== Voltage-gated potassium channel KCNC1 (Kcnc1) in Mus musculus [P15388] ==

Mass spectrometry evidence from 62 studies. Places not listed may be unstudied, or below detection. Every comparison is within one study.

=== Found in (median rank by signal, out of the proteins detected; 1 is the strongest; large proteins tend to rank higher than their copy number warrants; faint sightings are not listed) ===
cerebellum	#1300 of 5700 (8 studies, middle half 1100 to 1800)
thalamus	#2300 of 8800 (1 study)
cerebral cortex	#2500 of 6600 (7 studies, 940 to 4200)
Purkinje cells	#1700 of 2600 (1 study)
brain	#2700 of 6000 (22 studies, middle half 2200 to 3400)
cortex	#2600 of 5400 (2 studies, 2100 to 3100)
hypothalamus	#3000 of 7100 (2 studies, 3000 to 3100)
primary neurons	#3500 of 9200 (1 study)
hippocampal CA pyramidal cell layer	#2300 of 3800 (1 study)
hippocampus	#3200 of 6500 (13 studies, middle half 2400 to 3700)
retina	#3500 of 7300 (3 studies, 3300 to 4900)
dentate gyrus	#3000 of 4700 (1 study)
skeletal muscle	#3100 of 4600 (1 study)
striatum	#3900 of 6500 (3 studies, 3700 to 4500)
liver	#7200 of 11000 (1 study)

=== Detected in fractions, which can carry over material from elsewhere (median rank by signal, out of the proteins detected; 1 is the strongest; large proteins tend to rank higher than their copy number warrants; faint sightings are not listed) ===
cerebral cortex, synaptosomes	#2100 of 8100 (1 study)
cerebral cortex, synaptoneurosomes	#2300 of 8600 (1 study)
hippocampus, synaptosomes	#2300 of 8100 (1 study)

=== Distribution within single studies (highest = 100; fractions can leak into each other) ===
brain 100, liver 13, kidney 12
cerebellum 100, hippocampus 35, cerebral cortex 32
brain 100, liver 37, kidney 29
dorsal spinal cord 100, dorsal root ganglion 10
cerebellum 100, tectum 48, frontal cortex 27, hippocampus 22, down to septum 17

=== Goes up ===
4 weeks vs 1 week of age — brain of C57BL/6J mice — 5.3× (n=9)

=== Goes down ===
Mfn2 knockout vs control, at 8 weeks — YFP-high sorted Purkinje neurons of mice — 2.1× (n=3)

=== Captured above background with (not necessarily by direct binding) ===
astrocyte TurboID endfoot pull-down vs tdTomato control pull-down, both PBS-injected — streptavidin pull-downs of biotinylated proteins from isolated cortical blood vessels of adult mice with astrocyte-specific AAV expression — quantified only in TurboID PBS (n=3)
astrocyte TurboID endfoot pull-down vs tdTomato control pull-down, both LPS-injected — streptavidin pull-downs of biotinylated proteins from isolated cortical blood vessels of adult mice with astrocyte-specific AAV expression — quantified only in TurboID LPS (n=3)

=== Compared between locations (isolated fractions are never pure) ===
isolated brain endothelial cells vs full brain tissue — Mus musculus — 6.7× lower (n=4)
cerebellum vs frontal cortex — Mus musculus — 3.4× higher (n=8)
dorsal spinal cord vs dorsal root ganglia — Mus musculus — 10× higher (n=6)
kidney vs brain — Mus musculus — 8.5× lower (n=2)
kidney vs brain — Mus musculus — 3.5× lower (n=2)
liver vs brain — Mus musculus — 7.6× lower (n=2)
liver vs brain — Mus musculus — 2.8× lower (n=2)